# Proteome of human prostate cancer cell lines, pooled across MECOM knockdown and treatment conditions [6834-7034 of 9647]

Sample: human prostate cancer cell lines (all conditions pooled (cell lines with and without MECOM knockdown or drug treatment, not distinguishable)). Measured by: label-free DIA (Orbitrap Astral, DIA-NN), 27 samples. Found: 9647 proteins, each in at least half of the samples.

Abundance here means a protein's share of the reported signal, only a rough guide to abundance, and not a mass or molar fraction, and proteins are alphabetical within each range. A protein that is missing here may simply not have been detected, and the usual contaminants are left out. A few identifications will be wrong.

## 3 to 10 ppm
AADAT – Kynurenine/alpha-aminoadipate aminotransferase, mitochondrial
ADAP1 – Arf-GAP with dual PH domain-containing protein 1
ADARB1 – Double-stranded RNA-specific editase 1
AFAP1 – Actin filament-associated protein 1
ALS2 – Alsin
ANAPC10 – Anaphase-promoting complex subunit 10
ANKRD49 – Ankyrin repeat domain-containing protein 49
APC – Adenomatous polyposis coli protein
ARL5B – ADP-ribosylation factor-like protein 5B
ASAP1 – Arf-GAP with SH3 domain, ANK repeat and PH domain-containing protein 1
ATG2A – Autophagy-related protein 2 homolog A
B3GALNT2 – UDP-GalNAc:beta-1,3-N-acetylgalactosaminyltransferase 2
BCAP29 – B-cell receptor-associated protein 29
BCL2 – Apoptosis regulator Bcl-2
BCL2L12 – Bcl-2-like protein 12
BECN1 – Beclin-1
BLTP1 – Bridge-like lipid transfer protein family member 1
BMPR2 – Bone morphogenetic protein receptor type-2
C15orf61 – Uncharacterized protein C15orf61
C19orf12 – Protein C19orf12
C19orf25 – UPF0449 protein C19orf25
C2CD6 – Cation channel sperm-associated targeting subunit tau
C3orf38 – Uncharacterized protein C3orf38
C9orf85 – Uncharacterized protein C9orf85
CABLES1 – CDK5 and ABL1 enzyme substrate 1
CARMIL2 – Capping protein, Arp2/3 and myosin-I linker protein 2
CASP9 – Caspase-9
CCNT2 – Cyclin-T2
CCP110 – Centriolar coiled-coil protein of 110 kDa
CDC25C – M-phase inducer phosphatase 3
CDC6 – Cell division control protein 6 homolog
CDKN1C – Cyclin-dependent kinase inhibitor 1C
CEMIP2 – Cell surface hyaluronidase CEMIP2
CEP192 – Centrosomal protein of 192 kDa
CEP41 – Centrosomal protein of 41 kDa
CHML – Rab proteins geranylgeranyltransferase component A 2
CIR1 – Corepressor interacting with RBPJ 1
CLK1 – Dual specificity protein kinase CLK1
CMIP – C-Maf-inducing protein
CNTRL – Centriolin
COL14A1 – Collagen alpha-1(XIV) chain
CPEB4 – Cytoplasmic polyadenylation element-binding protein 4
CPPED1 – Serine/threonine-protein phosphatase CPPED1
CUL7 – Cullin-7
DCAF5 – DDB1- and CUL4-associated factor 5
DCUN1D4 – DCN1-like protein 4
DGAT1 – Diacylglycerol O-acyltransferase 1
DIRAS1 – GTP-binding protein Di-Ras1
DMTN – Dematin
DNAH1 – Dynein axonemal heavy chain 1
DNAJC25 – DnaJ homolog subfamily C member 25
DNMBP – Dynamin-binding protein
DPH7 – Diphthine methyltransferase
DUSP11 – RNA/RNP complex-1-interacting phosphatase
EFNB3 – Ephrin-B3
EIF4EBP2 – Eukaryotic translation initiation factor 4E-binding protein 2
ELL3 – RNA polymerase II elongation factor ELL3
EML1 – Echinoderm microtubule-associated protein-like 1
EPHB2 – Ephrin type-B receptor 2
EXTL3 – Exostosin-like 3
F8A1 – 40-kDa huntingtin-associated protein
FAAP100 – Fanconi anemia core complex-associated protein 100
FAM107B – Protein FAM107B
FAM185A – Protein FAM185A
FANCF – Fanconi anemia group F protein
FBXL19 – F-box/LRR-repeat protein 19
FIG4 – Polyphosphoinositide phosphatase
FIRRM – FIGNL1-interacting regulator of recombination and mitosis
FRS2 – Fibroblast growth factor receptor substrate 2
FYN – Tyrosine-protein kinase Fyn
GALNT4 – Polypeptide N-acetylgalactosaminyltransferase 4
GGACT – Gamma-glutamylaminecyclotransferase
GLS2 – Glutaminase liver isoform, mitochondrial
GMIP – GEM-interacting protein
GOLGA8J – Golgin subfamily A member 8J
GORAB – RAB6-interacting golgin
GPCPD1 – Glycerophosphocholine phosphodiesterase GPCPD1
GRTP1 – Growth hormone-regulated TBC protein 1
HACE1 – E3 ubiquitin-protein ligase HACE1
HASPIN – Serine/threonine-protein kinase haspin
HAUS2 – HAUS augmin-like complex subunit 2
HEATR5A – HEAT repeat-containing protein 5A
HERPUD2 – Homocysteine-responsive endoplasmic reticulum-resident ubiquitin-like domain member 2 protein
HOXC13 – Homeobox protein Hox-C13
IFT46 – Intraflagellar transport protein 46 homolog
INTS15 – Integrator complex subunit 15
JPH2 – Junctophilin-2
KANSL2 – KAT8 regulatory NSL complex subunit 2
KCTD10 – BTB/POZ domain-containing adapter for CUL3-mediated RhoA degradation protein 3
KDM5B – Lysine-specific demethylase 5B
KLHL36 – Kelch-like protein 36
KLHL7 – Kelch-like protein 7
LDLRAP1 – Low density lipoprotein receptor adapter protein 1
LIAT1 – Protein LIAT1
LMO4 – LIM domain transcription factor LMO4
LRCH1 – Leucine-rich repeat and calponin homology domain-containing protein 1
MADD – MAP kinase-activating death domain protein
MAF1 – Repressor of RNA polymerase III transcription MAF1 homolog
MBLAC1 – Metallo-beta-lactamase domain-containing protein 1
METTL4 – N(6)-adenine-specific methyltransferase METTL4
MID1 – E3 ubiquitin-protein ligase Midline-1
MIGA1 – Mitoguardin 1
MITD1 – MIT domain-containing protein 1
MNT – Max-binding protein MNT
MPP7 – MAGUK p55 subfamily member 7
MSANTD2 – Myb/SANT-like DNA-binding domain-containing protein 2
MSL2 – E3 ubiquitin-protein ligase MSL2
MTMR14 – Phosphatidylinositol-3,5-bisphosphate 3-phosphatase MTMR14
NADK – NAD kinase
NCOA1 – Nuclear receptor coactivator 1
NCOA7 – Nuclear receptor coactivator 7
NUDT4B – Diphosphoinositol polyphosphate phosphohydrolase NUDT4B
OSCP1 – Protein OSCP1
OSER1 – Oxidative stress-responsive serine-rich protein 1
OTUD3 – OTU domain-containing protein 3
PAIP2B – Polyadenylate-binding protein-interacting protein 2B
PALM2AKAP2 – PALM2-AKAP2 fusion protein
PCBP4 – Poly(rC)-binding protein 4
PCGF6 – Polycomb group RING finger protein 6
PCMTD2 – Protein-L-isoaspartate O-methyltransferase domain-containing protein 2
PHAF1 – Phagosome assembly factor 1
PHC1 – Polyhomeotic-like protein 1
PHF21A – PHD finger protein 21A
PIGW – Glucosaminyl-phosphatidylinositol-acyltransferase PIGW
PITX2 – Pituitary homeobox 2
PLEKHG3 – Pleckstrin homology domain-containing family G member 3
PLXNB1 – Plexin-B1
POC5 – Centrosomal protein POC5
POT1 – Protection of telomeres protein 1
PPM1L – Protein phosphatase 1L
PPP2R3C – Serine/threonine-protein phosphatase 2A regulatory subunit B'' subunit gamma
PROM2 – Prominin-2
PRPH – Peripherin
PSD3 – PH and SEC7 domain-containing protein 3
PTOV1 – Prostate tumor-overexpressed gene 1 protein
PTPRG – Receptor-type tyrosine-protein phosphatase gamma
PTTG1 – Securin
PUSL1 – tRNA pseudouridine synthase-like 1
PWWP2B – PWWP domain-containing protein 2B
QSER1 – Glutamine and serine-rich protein 1
RAB36 – Ras-related protein Rab-36
RAPGEF2 – Rap guanine nucleotide exchange factor 2
RBBP8NL – RBBP8 N-terminal-like protein
RBMS2 – RNA-binding motif, single-stranded-interacting protein 2
RC3H2 – Roquin-2
RDH10 – Retinol dehydrogenase 10
RENBP – N-acylglucosamine 2-epimerase
RFLNB – Refilin-B
RNF168 – E3 ubiquitin-protein ligase RNF168
SBF2 – Myotubularin-related protein 13
SESTD1 – SEC14 domain and spectrin repeat-containing protein 1
SHROOM2 – Protein Shroom2
SIPA1L3 – Signal-induced proliferation-associated 1-like protein 3
SLC25A46 – Mitochondrial outer membrane protein SLC25A46
SLC30A5 – Proton-coupled zinc antiporter SLC30A5
SLC4A10 – Sodium-driven chloride bicarbonate exchanger
SMPDL3A – Cyclic GMP-AMP phosphodiesterase SMPDL3A
SNRNP35 – U11/U12 small nuclear ribonucleoprotein 35 kDa protein
SNX11 – Sorting nexin-11
SNX8 – Sorting nexin-8
SOX13 – Transcription factor SOX-13
SPG11 – Spatacsin
SSBP4 – Single-stranded DNA-binding protein 4
STXBP4 – Syntaxin-binding protein 4
SYK – Tyrosine-protein kinase SYK
TANGO6 – Transport and Golgi organization protein 6 homolog
TCP11L1 – T-complex protein 11-like protein 1
TFE3 – Transcription factor E3
TMEM62 – Transmembrane protein 62
TMPPE – Transmembrane protein with metallophosphoesterase domain
TMSB15A/TMSB15B/TMSB15C – Thymosin beta-15A
TNS3 – Tensin-3
TPST1 – Protein-tyrosine sulfotransferase 1
TRAF4 – TNF receptor-associated factor 4
TRIM41 – E3 ubiquitin-protein ligase TRIM41
TRIM68 – E3 ubiquitin-protein ligase TRIM68
TSHZ3 – Teashirt homolog 3
TTC21B – Tetratricopeptide repeat protein 21B
TULP3 – Tubby-related protein 3
UBALD1 – UBA-like domain-containing protein 1
UBE3B – Ubiquitin-protein ligase E3B
UGGT2 – UDP-glucose:glycoprotein glucosyltransferase 2
UVRAG – UV radiation resistance-associated gene protein
VPS13D – Intermembrane lipid transfer protein VPS13D
VPS37B – Vacuolar protein sorting-associated protein 37B
WDCP – WD repeat and coiled-coil-containing protein
WDR59 – GATOR2 complex protein WDR59
WRAP73 – WD repeat-containing protein WRAP73
WWC1 – Protein KIBRA
WWOX – WW domain-containing oxidoreductase
XPA – DNA repair protein complementing XP-A cells
XPR1 – Solute carrier family 53 member 1
XYLT2 – Xylosyltransferase 2
ZBTB43 – Zinc finger and BTB domain-containing protein 43
ZFYVE27 – Protrudin
ZIC2 – Zinc finger protein ZIC 2
ZNF362 – Zinc finger protein 362
ZNF629 – Zinc finger protein 629
ZNF644 – Zinc finger protein 644
ZNF791 – Zinc finger protein 791
ZNRF2 – E3 ubiquitin-protein ligase ZNRF2